SLC22A3, Solute carrier family 22 member 3 in Homo sapiens

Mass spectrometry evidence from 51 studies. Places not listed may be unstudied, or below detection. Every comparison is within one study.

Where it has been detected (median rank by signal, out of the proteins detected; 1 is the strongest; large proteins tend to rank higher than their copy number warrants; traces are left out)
• temporal artery | rank 410 of 4200 (1 study)
• occipital artery | rank 720 of 4200 (1 study)
• thoracic aorta | rank 960 of 6800 (1 study)
• prostate | rank 1200 of 2500 (1 study)
• primary hepatocytes | rank 2400 of 5400 (2 studies, 2300 to 2500)
• carotid atherosclerotic plaque | rank 2400 of 4400 (1 study)
• hepatocyte spheroids | rank 2300 of 3700 (1 study)
• hepatocytes | rank 2800 of 5100 (3 studies, 1700 to 3200)
• A549-ACE2 cells | rank 3300 of 6300 (1 study)
• A549-hACE2 cells | rank 3500 of 6700 (1 study)
• HepG2 cells | rank 3900 of 8200 (8 studies, middle half 2800 to 5100)
• A549-ACE2 cells (Homo sapiens with Severe acute respiratory syndrome coronavirus 2) | rank 3400 of 6300 (1 study)
• A549-hACE2 cells (Homo sapiens with Severe acute respiratory syndrome coronavirus 2) | rank 3500 of 6700 (1 study)
• liver | rank 3400 of 6000 (7 studies, 2300 to 5100)
• A549 cells | rank 3800 of 7500 (14 studies, middle half 3200 to 4300)
• A549 cells (Homo sapiens with Simian adenovirus Y25 with Severe acute respiratory syndrome coronavirus 2) | rank 3800 of 6400 (1 study)
• A549 cells (Homo sapiens with Influenza A virus) | rank 4800 of 8800 (2 studies, 4500 to 5100)
• A-498 cells | rank 4800 of 7400 (1 study)
• Huh7 cells | rank 5600 of 8000 (2 studies, 4400 to 6800)
• LNCaP cells | rank 5900 of 8800 (1 study)

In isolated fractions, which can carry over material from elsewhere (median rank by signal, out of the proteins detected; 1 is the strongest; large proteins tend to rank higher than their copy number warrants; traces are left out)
• A549 cells, early endosomes (Homo sapiens with Influenza A virus) | rank 180 of 7400 (1 study)
• A549 cells, late endosomes (Homo sapiens with Influenza A virus) | rank 280 of 7200 (1 study)

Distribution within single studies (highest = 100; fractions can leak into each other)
• hepatocytes 100, Kupffer cells 5, hepatic stellate cells 4

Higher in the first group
• LPS (24 h) vs untreated [differentiated polarized monolayers of human ARPE-19 cells]: 1.3-fold (n=3)
• day 4 of differentiation vs day 0 iPSCs [human Ff-I01 iPSCs differentiated into hepatocyte-like cells in 2D culture]: 2.6-fold (n=2)
• day 7 of differentiation vs day 0 iPSCs [human Ff-I01 iPSCs differentiated into hepatocyte-like cells in 2D culture]: 4.9-fold (n=3)
• day 9 of differentiation vs day 0 iPSCs [human Ff-I01 iPSCs differentiated into hepatocyte-like cells in 2D culture]: 7.5-fold (n=3)
• day 11 of differentiation vs day 0 iPSCs [human Ff-I01 iPSCs differentiated into hepatocyte-like cells in 2D culture]: 18-fold (n=3); this study has 3 more such comparisons
• compound T (48 h) vs DMSO [human LNCaP cells]: 1.6-fold (n=3)
• rosiglitazone vs DMSO (4 days) [in vitro differentiated human SGBS adipocytes]: 2.6-fold (n=4)
• 10 µM TBBPS vs DMSO (4 days) [in vitro differentiated human SGBS adipocytes]: 2.3-fold (n=4)
• 10 µM TCBPS vs DMSO (4 days) [in vitro differentiated human SGBS adipocytes]: 1.9-fold (n=4)
• rosiglitazone vs DMSO (8 days) [in vitro differentiated human SGBS adipocytes]: 3.4-fold (n=3); this study has 2 more such comparisons

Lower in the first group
• squamous cell carcinoma vs adenocarcinoma [early-stage non-small cell lung cancer tumours]: 1.6-fold (n=32)
• large cell carcinoma vs adenocarcinoma [early-stage non-small cell lung cancer tumours]: 1.6-fold (n=22)

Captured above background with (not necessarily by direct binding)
• HA-ATL3 pull-down vs HA tag alone, mock-infected [anti-HA pull-downs from human A549 cells constitutively expressing HA-tagged proteins]: quantified only in ATL3 mock (n=4)

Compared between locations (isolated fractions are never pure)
• primary adipocytes vs stromal vascular fraction [Homo sapiens]: 2.8-fold higher (n=7)
• isolated cerebral vessels vs bulk cortical tissue [cortical brain tissue of healthy adult humans]: quantified only in Isolated vessels (n=4)
• hepatic stellate cells vs hepatocytes [Homo sapiens]: 23-fold lower (n=3)
• liver sinusoidal endothelial cells vs hepatocytes [Homo sapiens]: quantified only in Hepatocytes (n=3)